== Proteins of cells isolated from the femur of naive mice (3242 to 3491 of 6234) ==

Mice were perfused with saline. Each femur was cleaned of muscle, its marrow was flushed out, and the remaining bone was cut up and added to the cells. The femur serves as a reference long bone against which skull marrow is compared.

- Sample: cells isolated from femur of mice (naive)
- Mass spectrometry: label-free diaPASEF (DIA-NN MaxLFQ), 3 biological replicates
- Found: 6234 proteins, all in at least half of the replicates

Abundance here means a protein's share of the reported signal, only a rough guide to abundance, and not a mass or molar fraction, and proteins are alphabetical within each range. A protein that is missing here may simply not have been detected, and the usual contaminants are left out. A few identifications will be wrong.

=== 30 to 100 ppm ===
gene name,name
Abca17,ATP-binding cassette sub-family A member 17
Abcd3,ATP-binding cassette sub-family D member 3
Abcd4,Lysosomal cobalamin transporter ABCD4
Acan,Aggrecan core protein
Acox3,Peroxisomal acyl-coenzyme A oxidase 3
Actn2,Alpha-actinin-2
Adam12,Disintegrin and metalloproteinase domain-containing protein 12
Adi1,Acireductone dioxygenase
Aga,N(4)-(beta-N-acetylglucosaminyl)-L-asparaginase
Amot,Angiomotin
Ankrd44,Serine/threonine-protein phosphatase 6 regulatory ankyrin repeat subunit B
Anpep,Aminopeptidase N
Aoah,Acyloxyacyl hydrolase
Ap1s2,AP-1 complex subunit sigma-2
Ap3b1,AP-3 complex subunit beta-1
Apaf1,Apoptotic protease-activating factor 1
Arid2,AT-rich interactive domain-containing protein 2
Arl1,ADP-ribosylation factor-like protein 1
Arl8b,ADP-ribosylation factor-like protein 8B
Arsa,Arylsulfatase A
Asf1a,Histone chaperone ASF1A
Atp6v0a1,V-type proton ATPase 116 kDa subunit a 1
Aup1,Lipid droplet-regulating VLDL assembly factor AUP1
Aurkb,Aurora kinase B
Baz2a,Bromodomain adjacent to zinc finger domain protein 2A
Bcl2l1,Bcl-2-like protein 1
Bdh1,"D-beta-hydroxybutyrate dehydrogenase, mitochondrial"
Btaf1,B-TFIID TATA-box-binding protein-associated factor 1
Ccdc51,Mitochondrial potassium channel
Ccnk,Cyclin-K
Cdc27,Cell division cycle protein 27 homolog
Cdk11b,Cyclin-dependent kinase 11B
Cdkn2aip,CDKN2A-interacting protein
Cfp,Properdin
Chchd6,MICOS complex subunit Mic25
Chga,Chromogranin-A
Chm,Rab proteins geranylgeranyltransferase component A 1
Ciao2b,Cytosolic iron-sulfur assembly component 2B
Cks1b,Cyclin-dependent kinases regulatory subunit 1
Clip2,CAP-Gly domain-containing linker protein 2
Cnot2,CCR4-NOT transcription complex subunit 2
Coa3,"Cytochrome c oxidase assembly factor 3 homolog, mitochondrial"
Coasy,Bifunctional coenzyme A synthase
Col2a1,Collagen alpha-1(II) chain
Commd10,COMM domain-containing protein 10
Cox17,Cytochrome c oxidase copper chaperone
Cox7a1,"Cytochrome c oxidase subunit 7A1, mitochondrial"
Cpsf7,Cleavage and polyadenylation specificity factor subunit 7
Crat,Carnitine O-acetyltransferase
Cstf2t,Cleavage stimulation factor subunit 2 tau variant
Ctdp1,RNA polymerase II subunit A C-terminal domain phosphatase
Cyb5r1,NADH-cytochrome b5 reductase 1
Dars2,"Aspartate--tRNA ligase, mitochondrial"
Dcaf8,DDB1- and CUL4-associated factor 8
Dctn3,Dynactin subunit 3
Ddah2,Putative hydrolase DDAH2
Ddx41,Probable ATP-dependent RNA helicase DDX41
Dera,Deoxyribose-phosphate aldolase
Des,Desmin
Dhodh,"Dihydroorotate dehydrogenase (quinone), mitochondrial"
Dlg1,Disks large homolog 1
Dnaja3,"DnaJ homolog subfamily A member 3, mitochondrial"
Dock10,Dedicator of cytokinesis protein 10
Dock7,Dedicator of cytokinesis protein 7
Dohh,Deoxyhypusine hydroxylase
E2f4,Transcription factor E2F4
Ehbp1l1,EH domain-binding protein 1-like protein 1
Eif2ak2,"Interferon-induced, double-stranded RNA-activated protein kinase"
Eif2b2,Translation initiation factor eIF2B subunit beta
Eif4enif1,Eukaryotic translation initiation factor 4E transporter
Emc2,ER membrane protein complex subunit 2
Emilin2,EMILIN-2
Enoph1,Enolase-phosphatase E1
Ensa,Alpha-endosulfine
Exoc2,Exocyst complex component 2
Exoc7,Exocyst complex component 7
Exosc6,Exosome complex component MTR3
Fahd1,"Oxaloacetate tautomerase FAHD1, mitochondrial"
Fam98b,Protein FAM98B
Fhip2a,FHF complex subunit HOOK interacting protein 2A
Fkbp9,Peptidyl-prolyl cis-trans isomerase FKBP9
Fli1,Friend leukemia integration 1 transcription factor
Focad,Focadhesin
Galnt1,Polypeptide N-acetylgalactosaminyltransferase 1
Galt,Galactose-1-phosphate uridylyltransferase
Gla,Alpha-galactosidase A
Glipr2,Golgi-associated plant pathogenesis-related protein 1
Gmppb,Mannose-1-phosphate guanylyltransferase catalytic subunit beta
Gnl3,Guanine nucleotide-binding protein-like 3
Gosr2,Golgi SNAP receptor complex member 2
Gphn,Gephyrin
Grhl2,Grainyhead-like protein 2 homolog
Gsk3b,Glycogen synthase kinase-3 beta
H2aj,Histone H2A.J
Hat1,Histone acetyltransferase type B catalytic subunit
Heatr1,HEAT repeat-containing protein 1
Hexim1,Protein HEXIM1
Hlcs,Biotin--protein ligase
Hspa2,Heat shock-related 70 kDa protein 2
Idua,Alpha-L-iduronidase
Ifih1,Interferon-induced helicase C domain-containing protein 1
Ifnar2,Interferon alpha/beta receptor 2
Igha,Immunoglobulin heavy constant alpha
Ints12,Integrator complex subunit 12
Ipcef1,Interactor protein for cytohesin exchange factors 1
Irf5,Interferon regulatory factor 5
Irgm1,Immunity-related GTPase family M protein 1
Kgd4,Alpha-ketoglutarate dehydrogenase component 4
Kif13b,Kinesin family member 13B
Krit1,Krev interaction trapped protein 1
Larp4,La-related protein 4
Lrba,Lipopolysaccharide-responsive and beige-like anchor protein
Lsm1,U6 snRNA-associated Sm-like protein LSm1
Lsm2,U6 snRNA-associated Sm-like protein LSm2
Lsr,Lipolysis-stimulated lipoprotein receptor
Lxn,Latexin
Ly75,Lymphocyte antigen 75
Mad1l1,Mitotic spindle assembly checkpoint protein MAD1
Man2a1,Alpha-mannosidase 2
Map7d1,MAP7 domain-containing protein 1
Mapk13,Mitogen-activated protein kinase 13
Mapkapk3,MAP kinase-activated protein kinase 3
Mcmbp,Mini-chromosome maintenance complex-binding protein
Mdc1,Mediator of DNA damage checkpoint protein 1
Mettl2,tRNA N(3)-cytidine methyltransferase METTL2
Mettl3,N(6)-adenosine-methyltransferase catalytic subunit METTL3
Mgst1,Microsomal glutathione S-transferase 1
Micall2,MICAL-like protein 2
Mpp7,MAGUK p55 subfamily member 7
Mrpl14,Large ribosomal subunit protein uL14m
Mrpl28,Large ribosomal subunit protein bL28m
Mrpl37,Large ribosomal subunit protein mL37
Mrpl43,Large ribosomal subunit protein mL43
Mrpl45,Large ribosomal subunit protein mL45
Mrpl46,Large ribosomal subunit protein mL46
Mrps28,Small ribosomal subunit protein bS1m
Msrb1,Methionine-R-sulfoxide reductase B1
Mtmr12,Myotubularin-related protein 12
Myl6b,Myosin light chain 6B
Naa40,N-alpha-acetyltransferase 40
Nat10,RNA cytidine acetyltransferase
Nde1/Ndel1,Nuclear distribution protein nudE homolog 1
Ndrg1,Protein NDRG1
Ndufb3,NADH dehydrogenase [ubiquinone] 1 beta subcomplex subunit 3
Ndufb9,NADH dehydrogenase [ubiquinone] 1 beta subcomplex subunit 9
Neb,Nebulin
Nfe2,Transcription factor NF-E2 45 kDa subunit
Nfkb1,Nuclear factor NF-kappa-B p105 subunit
Nin,Ninein
Nisch,Nischarin
Nlrc3,Protein NLRC3
Nmi,N-myc-interactor
Nob1,RNA-binding protein NOB1
Nubp2,Cytosolic Fe-S cluster assembly factor NUBP2
Nudt9,"ADP-ribose pyrophosphatase, mitochondrial"
Nup160,Nuclear pore complex protein Nup160
Nxpe4,NXPE family member 4
Orm2/Orm1,Alpha-1-acid glycoprotein 2
Padi2,Protein-arginine deiminase type-2
Paf1,RNA polymerase II-associated factor 1 homolog
Pak3,Serine/threonine-protein kinase PAK 3
Pea15,Astrocytic phosphoprotein PEA-15
Pelp1,"Proline-, glutamic acid- and leucine-rich protein 1"
Pgam5,"Serine/threonine-protein phosphatase PGAM5, mitochondrial"
Pi16,Peptidase inhibitor 16
Pigs,GPI-anchor transamidase component PIGS
Pik3cd,"Phosphatidylinositol 4,5-bisphosphate 3-kinase catalytic subunit delta isoform"
Pkn2,Serine/threonine-protein kinase N2
Plcb3,"1-phosphatidylinositol 4,5-bisphosphate phosphodiesterase beta-3"
Plcl2,Inactive phospholipase C-like protein 2
Plekho1,Pleckstrin homology domain-containing family O member 1
Poldip2,Polymerase delta-interacting protein 2
Polr2b,DNA-directed RNA polymerase II subunit RPB2
Ppif,"Peptidyl-prolyl cis-trans isomerase F, mitochondrial"
Ppp4r2,Serine/threonine-protein phosphatase 4 regulatory subunit 2
Ppwd1,Peptidylprolyl isomerase domain and WD repeat-containing protein 1
Prpsap2,Phosphoribosyl pyrophosphate synthase-associated protein 2
Psmb5,Proteasome subunit beta type-5
Q9D9C7,Uncharacterized protein C3orf62 homolog
Qrich1,Transcriptional regulator QRICH1
R3hcc1l,Coiled-coil domain-containing protein R3HCC1L
Rab4b,Ras-related protein Rab-4B
Rabep1,Rab GTPase-binding effector protein 1
Rabl2,Rab-like protein 2A
Rad51ap1,RAD51-associated protein 1
Ranbp9,Ran-binding protein 9
Rapgef2,Rap guanine nucleotide exchange factor 2
Rasgrf1,Ras-specific guanine nucleotide-releasing factor 1
Rbbp6,E3 ubiquitin-protein ligase RBBP6
Rgs10,Regulator of G-protein signaling 10
Rhot2,Mitochondrial Rho GTPase 2
Rif1,Telomere-associated protein RIF1
Rin3,Ras and Rab interactor 3
Rpap3,RNA polymerase II-associated protein 3
Rpl13a,Large ribosomal subunit protein uL13
Rprd2,Regulation of nuclear pre-mRNA domain-containing protein 2
Rwdd4,RWD domain-containing protein 4
Saal1,Protein SAAL1
Satb1,DNA-binding protein SATB1
Scrn3,Secernin-3
Scyl1,N-terminal kinase-like protein
Sdcbp,Syntenin-1
Sdf2l1,Stromal cell-derived factor 2-like protein 1
Sec62,Translocation protein SEC62
Setd1a,Histone-lysine N-methyltransferase SETD1A
Setdb1,Histone-lysine N-methyltransferase SETDB1
Sf3a2,Splicing factor 3A subunit 2
Sf3b6,Splicing factor 3B subunit 6
Sgf29,SAGA-associated factor 29
Sgsm1,Small G protein signaling modulator 1
Sh3rf1,E3 ubiquitin-protein ligase SH3RF1
Slc4a1ap,"Solute carrier family 4 (anion exchanger), member 1, adaptor protein"
Slfn1,Schlafen family member 1
Smarcb1,SWI/SNF-related matrix-associated actin-dependent regulator of chromatin subfamily B member 1
Smim11,Small integral membrane protein 11
Sms,Spermine synthase
Snx15,Sorting nexin-15
Snx9,Sorting nexin-9
Sorl1,Sortilin-related receptor
Sp140,Sp140 nuclear body protein
Srpra,Signal recognition particle receptor subunit alpha
Stag2,Cohesin subunit SA-2
Stk17b,Serine/threonine-protein kinase 17B
Sts,Steryl-sulfatase
Stub1,E3 ubiquitin-protein ligase CHIP
Stx6,Syntaxin-6
Tbc1d17,TBC1 domain family member 17
Tbcd,Tubulin-specific chaperone D
Tbl2,Transducin beta-like protein 2
Thoc1,THO complex subunit 1
Timm10b,Mitochondrial import inner membrane translocase subunit Tim10 B
Tln2,Talin-2
Tnni2,"Troponin I, fast skeletal muscle"
Tomm40,Mitochondrial import receptor subunit TOM40 homolog
Topbp1,DNA topoisomerase 2-binding protein 1
Trip11,Thyroid hormone receptor interactor 11
Tsfm,"Elongation factor Ts, mitochondrial"
Tsnax,Translin-associated protein X
Ttc1,Tetratricopeptide repeat protein 1
Tubgcp2,Gamma-tubulin complex component 2
Ubap2,Ubiquitin-associated protein 2
Ube3a,Ubiquitin-protein ligase E3A
Ubfd1,Ubiquitin domain-containing protein UBFD1
Unc79,Protein unc-79 homolog
Urb2,URB2 ribosome biogenesis 2 homolog (S. cerevisiae)
Use1,Vesicle transport protein USE1
Usp8,Ubiquitin carboxyl-terminal hydrolase 8
Vps36,Vacuolar protein-sorting-associated protein 36
Washc2,WASH complex subunit 2
Wdr5,WD repeat-containing protein 5